Title: PA4624 (POTRA domain-containing protein), Pseudomonas aeruginosa

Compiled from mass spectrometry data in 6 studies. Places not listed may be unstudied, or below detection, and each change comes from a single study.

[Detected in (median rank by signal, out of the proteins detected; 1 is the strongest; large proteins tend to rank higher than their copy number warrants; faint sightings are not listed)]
cultured cells	no. 1700 of 4000 (2 studies, 1100 to 2400)

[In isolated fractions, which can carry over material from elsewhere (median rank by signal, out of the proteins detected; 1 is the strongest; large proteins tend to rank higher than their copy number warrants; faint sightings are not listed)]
cultured cells, membranes	no. 73 of 430 (1 study)
cultured cells, extracellular vesicles	no. 260 of 1200 (1 study)

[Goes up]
lon disruption mutant vs wild type, at 0 min after spectinomycin [Pseudomonas aeruginosa PAO1 cells grown in LB]: 2x (n=3)
10 µM D3 vs DMSO [Pseudomonas aeruginosa PAO1 cells]: 1.6x (n=4)

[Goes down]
oxaborole-resistant mutant 11 vs wild type [Pseudomonas aeruginosa cultured in LB medium to early stationary phase]: quantified only in Wild type (n=4)